Long-chain fatty acid transport protein (VC_1043) in Vibrio cholerae [Q9KT62]

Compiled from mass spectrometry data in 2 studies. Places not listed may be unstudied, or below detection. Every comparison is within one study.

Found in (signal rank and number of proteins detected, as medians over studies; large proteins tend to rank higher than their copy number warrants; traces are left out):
cultured cells	#91 of 1900 (1 study)

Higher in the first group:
Vibrio cholerae N16961 cells | hapR complemented vs parent strain | 1.5x (n=4)

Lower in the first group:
isolated membrane fraction of Vibrio cholerae N16961 grown in LB broth | rssP::kan mutant vs wild type | 2.3x (n=2)